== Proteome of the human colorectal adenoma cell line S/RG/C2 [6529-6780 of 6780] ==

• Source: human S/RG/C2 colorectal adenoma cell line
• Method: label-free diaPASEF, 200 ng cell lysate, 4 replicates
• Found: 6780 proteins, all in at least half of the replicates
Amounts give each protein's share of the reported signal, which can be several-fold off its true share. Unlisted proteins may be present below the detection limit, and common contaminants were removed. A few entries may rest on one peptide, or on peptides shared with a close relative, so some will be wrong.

gene	protein name	abundance (ppm)
EVI2B	Protein EVI2B	3.2
CALCOCO1	Calcium-binding and coiled-coil domain-containing protein 1	3.2
SKA1	SKA complex subunit 1	3.2
TCP11L1	T-complex protein 11-like protein 1	3.2
NFE2L2	Nuclear factor erythroid 2-related factor 2	3.2
MTRF1	Peptide chain release factor 1, mitochondrial	3.2
FAM117A	Protein FAM117A	3.2
OSGEPL1	tRNA N6-adenosine threonylcarbamoyltransferase, mitochondrial	3.2
PWP1	Periodic tryptophan protein 1 homolog	3.2
CUL2	Cullin-2	3.2
PRRG1	Transmembrane gamma-carboxyglutamic acid protein 1	3.2
SH3RF1	E3 ubiquitin-protein ligase SH3RF1	3.2
CLDN4	Claudin-4	3.2
ANKRD46	Ankyrin repeat domain-containing protein 46	3.1
SEPTIN6	Septin-6	3.1
KCTD21/KCTD1	BTB/POZ domain-containing protein KCTD21	3.1
SLC22A23	Solute carrier family 22 member 23	3.1
CCDC167	Coiled-coil domain-containing protein 167	3.1
PLEKHG1	Pleckstrin homology domain-containing family G member 1	3.1
TMEM263	Transmembrane protein 263	3.1
SLC30A6	Zinc transporter 6	3.1
BNIP5	Protein BNIP5	3.1
CDKN1C	Cyclin-dependent kinase inhibitor 1C	3.1
ING3	Inhibitor of growth protein 3	3.1
STAG2	Cohesin subunit SA-2	3.1
CLCN5	H(+)/Cl(-) exchange transporter 5	3.1
CDC20	Cell division cycle protein 20 homolog	3
SLC41A3	Solute carrier family 41 member 3	3
MICA	MHC class I polypeptide-related sequence A	3
TRMU	Mitochondrial tRNA-specific 2-thiouridylase 1	3
PRORP	Mitochondrial ribonuclease P catalytic subunit	3
BAIAP2L2	BAR/IMD domain-containing adapter protein 2-like 2	3
MBNL3	Muscleblind-like protein 3	3
CCNT1	Cyclin-T1	2.9
AQR	RNA helicase aquarius	2.9
TOMM7	Mitochondrial import receptor subunit TOM7 homolog	2.9
LGALS9B/LGALS9C	Galectin-9B	2.9
WDR37	WD repeat-containing protein 37	2.9
TGFB1I1	Transforming growth factor beta-1-induced transcript 1 protein	2.9
CRYZL1	Quinone oxidoreductase-like protein 1	2.9
TIMM17A	Mitochondrial import inner membrane translocase subunit Tim17-A	2.9
GTF3C4	General transcription factor 3C polypeptide 4	2.9
RAB3A	Ras-related protein Rab-3A	2.9
CENPQ	Centromere protein Q	2.9
NACA4P	Putative nascent polypeptide-associated complex subunit alpha-like protein	2.8
CCL28	C-C motif chemokine 28	2.8
WDR89	WD repeat-containing protein 89	2.8
SERPINA12	Serpin A12	2.8
DNAJC24	DnaJ homolog subfamily C member 24	2.8
ASMTL	Probable bifunctional dTTP/UTP pyrophosphatase/methyltransferase protein	2.8
TTC9	Tetratricopeptide repeat protein 9A	2.8
NUDT22	Uridine diphosphate glucose pyrophosphatase NUDT22	2.8
SMC5	Structural maintenance of chromosomes protein 5	2.8
MDM4	Protein Mdm4	2.8
ROR2	Tyrosine-protein kinase transmembrane receptor ROR2	2.8
ZNF562/ZNF561	Zinc finger protein 562	2.7
HYLS1	Centriolar and ciliogenesis-associated protein HYLS1	2.7
HBS1L	HBS1-like protein	2.7
ACBD4	Acyl-CoA-binding domain-containing protein 4	2.7
TEPSIN	AP-4 complex accessory subunit Tepsin	2.7
KNL1	Outer kinetochore KNL1 complex subunit KNL1	2.7
SMAD1/SMAD5	Mothers against decapentaplegic homolog 1	2.7
NEK9	Serine/threonine-protein kinase Nek9	2.7
TRIM32	E3 ubiquitin-protein ligase TRIM32	2.7
RNLS	Renalase	2.7
DDX54	ATP-dependent RNA helicase DDX54	2.7
BUB1B	Mitotic checkpoint serine/threonine-protein kinase BUB1 beta	2.7
MAP2K4	Dual specificity mitogen-activated protein kinase kinase 4	2.7
FRG1	Protein FRG1	2.7
COL18A1	Collagen alpha-1(XVIII) chain	2.7
ZNF827	Zinc finger protein 827	2.7
NCOA7	Nuclear receptor coactivator 7	2.6
HAL	Histidine ammonia-lyase	2.6
SYNE1	Nesprin-1	2.6
NAB1	NGFI-A-binding protein 1	2.6
AFF2	AF4/FMR2 family member 2	2.6
ELP1	Elongator complex protein 1	2.6
SRSF8	Serine/arginine-rich splicing factor 8	2.6
SNX14	Sorting nexin-14	2.6
ZNF410	Zinc finger protein 410	2.6
TAMM41	Phosphatidate cytidylyltransferase, mitochondrial	2.6
TEX10	Testis-expressed protein 10	2.5
CDK13	Cyclin-dependent kinase 13	2.5
PRPF18	Pre-mRNA-splicing factor 18	2.5
ZNF799/ZNF443	Zinc finger protein 799	2.5
SLC38A7	Sodium-coupled neutral amino acid transporter 7	2.5
C4BPB	C4b-binding protein beta chain	2.5
ARHGAP5	Rho GTPase-activating protein 5	2.4
MAP3K7	Mitogen-activated protein kinase kinase kinase 7	2.4
GLTP	Glycolipid transfer protein	2.4
ATG4B	Cysteine protease ATG4B	2.4
RUFY2	RUN and FYVE domain-containing protein 2	2.4
KIF3B	Kinesin-like protein KIF3B	2.4
SOWAHD	Ankyrin repeat domain-containing protein SOWAHD	2.4
PIK3R3	Phosphatidylinositol 3-kinase regulatory subunit gamma	2.4
TRPV4	Transient receptor potential cation channel subfamily V member 4	2.3
TRIM15	E3 ubiquitin-protein ligase TRIM15	2.3
MAPT	Microtubule-associated protein tau	2.3
NRXN3	Neurexin-3-beta	2.3
HOXA10	Homeobox protein Hox-A10	2.3
SLC4A4	Electrogenic sodium bicarbonate cotransporter 1	2.3
ZMYM4	Zinc finger MYM-type protein 4	2.3
ZFP64	Zinc finger protein 64	2.3
FSTL1	Follistatin-related protein 1	2.3
TASOR	Protein TASOR	2.3
MTNAP1	Mitochondrial nucleoid-associated protein 1	2.3
CNGA2	Cyclic nucleotide-gated channel alpha-2	2.3
MTCP1	Protein p13 MTCP-1	2.3
IQCB1	IQ calmodulin-binding motif-containing protein 1	2.3
KTI12	Protein KTI12 homolog	2.3
SCAND1	SCAN domain-containing protein 1	2.3
C22orf39	Synaptic plasticity regulator PANTS	2.3
STXBP4	Syntaxin-binding protein 4	2.3
ZNF507	Zinc finger protein 507	2.3
NOXA1	NADPH oxidase activator 1	2.2
SMYD5	Protein-lysine N-trimethyltransferase SMYD5	2.2
DNAJC30	DnaJ homolog subfamily C member 30, mitochondrial	2.2
MTMR11	Myotubularin-related protein 11	2.2
CCNDBP1	Cyclin-D1-binding protein 1	2.2
FAM234B	Protein FAM234B	2.2
CMIP	C-Maf-inducing protein	2.2
RLIG1	RNA ligase 1	2.2
ECHDC2	Enoyl-CoA hydratase domain-containing protein 2, mitochondrial	2.2
CDK6	Cyclin-dependent kinase 6	2.2
SLC35A1	CMP-sialic acid transporter	2.2
AHR	Aryl hydrocarbon receptor	2.2
PPP1R35	Protein phosphatase 1 regulatory subunit 35	2.1
TBC1D22A	TBC1 domain family member 22A	2.1
MINDY3	Ubiquitin carboxyl-terminal hydrolase MINDY-3	2.1
RNF6	E3 ubiquitin-protein ligase RNF6	2.1
TMEM141	Transmembrane protein 141	2.1
CA1	Carbonic anhydrase 1	2.1
SIX1	Homeobox protein SIX1	2.1
C3orf33	Protein C3orf33	2.1
ASF1B	Histone chaperone ASF1B	2
TMEM242	Transmembrane protein 242	2
GMFG	Glia maturation factor gamma	2
IRF5	Interferon regulatory factor 5	2
ANKRD26	Ankyrin repeat domain-containing protein 26	2
KIF13A	Kinesin-like protein KIF13A	2
TCTN3	Tectonic-3	1.9
CEP164	Centrosomal protein of 164 kDa	1.9
AMIGO2	Amphoterin-induced protein 2	1.9
ZBTB2	Zinc finger and BTB domain-containing protein 2	1.9
TTC4	Tetratricopeptide repeat protein 4	1.9
MORF4L1	Mortality factor 4-like protein 1	1.9
MIIP	Migration and invasion-inhibitory protein	1.9
MFGE8	Lactadherin	1.9
BICRAL	BRD4-interacting chromatin-remodeling complex-associated protein-like	1.9
NUDT7	Peroxisomal coenzyme A diphosphatase NUDT7	1.9
MYH1	Myosin-1	1.8
KAT2A	Histone acetyltransferase KAT2A	1.8
MEX3C	RNA-binding E3 ubiquitin-protein ligase MEX3C	1.8
PCNX2	Pecanex-like protein 2	1.8
GNG2	Guanine nucleotide-binding protein G(I)/G(S)/G(O) subunit gamma-2	1.8
MED24	Mediator of RNA polymerase II transcription subunit 24	1.8
KIF23	Kinesin-like protein KIF23	1.8
CDHR3	Cadherin-related family member 3	1.8
TIRAP	Toll/interleukin-1 receptor domain-containing adapter protein	1.7
MRI1	Methylthioribose-1-phosphate isomerase	1.7
ALMS1	Centrosome-associated protein ALMS1	1.7
EFR3B	Protein EFR3 homolog B	1.7
TRPM7	Transient receptor potential cation channel subfamily M member 7	1.7
KDM4B	Lysine-specific demethylase 4B	1.7
SPATS2	Spermatogenesis-associated serine-rich protein 2	1.7
CEP97	Centrosomal protein of 97 kDa	1.7
DLGAP1	Disks large-associated protein 1	1.6
TSPAN9	Tetraspanin-9	1.6
LTO1	Protein LTO1 homolog	1.6
OIP5	Protein Mis18-beta	1.6
AP4B1	AP-4 complex subunit beta-1	1.6
ANXA6	Annexin A6	1.6
TPM4		1.6
MIDEAS	Mitotic deacetylase-associated SANT domain protein	1.6
FUT10	GDP-fucose protein O-fucosyltransferase 3	1.6
MAEA	E3 ubiquitin-protein transferase MAEA	1.6
WDR46	WD repeat domain 46	1.5
YJU2B	Probable splicing factor YJU2B	1.5
ZCCHC2	Zinc finger CCHC domain-containing protein 2	1.5
SMARCD1	SWI/SNF-related matrix-associated actin-dependent regulator of chromatin subfamily D member 1	1.5
BAHD1	Bromo adjacent homology domain-containing 1 protein	1.5
MAFF	Transcription factor MafF	1.4
PIK3CB	Phosphatidylinositol 4,5-bisphosphate 3-kinase catalytic subunit beta isoform	1.4
PAK6	Serine/threonine-protein kinase PAK 6	1.4
TNKS2	Poly [ADP-ribose] polymerase tankyrase-2	1.4
GJB3	Gap junction beta-3 protein	1.4
FAM193A	Protein FAM193A	1.4
PIK3R2	Phosphatidylinositol 3-kinase regulatory subunit beta	1.4
LTBP3	Latent-transforming growth factor beta-binding protein 3	1.4
PTDSS1	Phosphatidylserine synthase 1	1.3
ENPP1	Ectonucleotide pyrophosphatase/phosphodiesterase family member 1	1.3
MIB2	E3 ubiquitin-protein ligase MIB2	1.3
TBP	TATA-box-binding protein	1.3
NVL	Nuclear valosin-containing protein-like	1.3
TMOD2	Tropomodulin-2	1.3
CHMP1B	Charged multivesicular body protein 1b	1.3
LRFN3	Leucine-rich repeat and fibronectin type-III domain-containing protein 3	1.3
IL17RB	Interleukin-17 receptor B	1.3
HYI	Putative hydroxypyruvate isomerase	1.3
PLCB1	1-phosphatidylinositol 4,5-bisphosphate phosphodiesterase beta-1	1.3
PLAAT3	Phospholipase A and acyltransferase 3	1.3
CREM	cAMP-responsive element modulator	1.2
GDAP1	Ganglioside-induced differentiation-associated protein 1	1.2
MPND	MPN domain-containing protein	1.2
IP6K1	Inositol hexakisphosphate kinase 1	1.2
MICB	MHC class I polypeptide-related sequence B	1.2
MREG	Melanoregulin	1.2
HMBOX1	Homeobox-containing protein 1	1.2
WDHD1	WD repeat and HMG-box DNA-binding protein 1	1.2
PARG	Poly(ADP-ribose) glycohydrolase	1.2
IGFBP1	Insulin-like growth factor-binding protein 1	1.2
FAM174B	Membrane protein FAM174B	1.2
DPYSL3	Dihydropyrimidinase-related protein 3	1.2
CXCL1/CXCL2/CXCL3	Growth-regulated alpha protein	1.1
SLC1A3	Excitatory amino acid transporter 1	1.1
HYAL2	Hyaluronidase-2	1.1
VSIR	V-type immunoglobulin domain-containing suppressor of T-cell activation	1.1
TRIM4	E3 ubiquitin-protein ligase TRIM4	1.1
ZKSCAN3	Zinc finger protein with KRAB and SCAN domains 3	1.1
CHST12	Carbohydrate sulfotransferase 12	1.1
ZNF513	Zinc finger protein 513	1.1
DDX20	Probable ATP-dependent RNA helicase DDX20	1.1
DAZAP2	DAZ-associated protein 2	1
DENND11	DENN domain-containing protein 11	1
AAR2	Protein AAR2 homolog	1
PINX1	PIN2/TERF1-interacting telomerase inhibitor 1	1
TOGARAM2	TOG array regulator of axonemal microtubules 2	1
PTTG1	Securin	0.95
ZFHX3	Zinc finger homeobox protein 3	0.91
CECR2	Chromatin remodeling regulator CECR2	0.91
TAFAZZIN	Tafazzin	0.86
WFDC2	WAP four-disulfide core domain protein 2	0.85
KANSL1	KAT8 regulatory NSL complex subunit 1	0.85
ANAPC5	Anaphase-promoting complex subunit 5	0.82
HOXA3/HOXB3/HOXD3	Homeobox protein Hox-A3	0.81
BRF1	Transcription factor IIIB 90 kDa subunit	0.74
TSC1	Hamartin	0.7
AMY1A		0.69
PJA1	E3 ubiquitin-protein ligase Praja-1	0.69
NUF2	Kinetochore protein Nuf2	0.69
ACRBP	Acrosin-binding protein	0.61
ZNF574	Zinc finger protein 574	0.56
CCDC187	Coiled-coil domain-containing protein 187	0.56
BRMS1L	Breast cancer metastasis-suppressor 1-like protein	0.53
ZNF74	Zinc finger protein 74	0.5
PMS2CL	Protein PMS2CL	0.5
LIN9	Protein lin-9 homolog	0.49
MTF1	Metal regulatory transcription factor 1	0.47
COPS9	COP9 signalosome complex subunit 9	0.45
QSER1	Glutamine and serine-rich protein 1	0.35
RHBDD2	Rhomboid domain-containing protein 2	0.33
RSBN1	Lysine-specific demethylase 9	0.13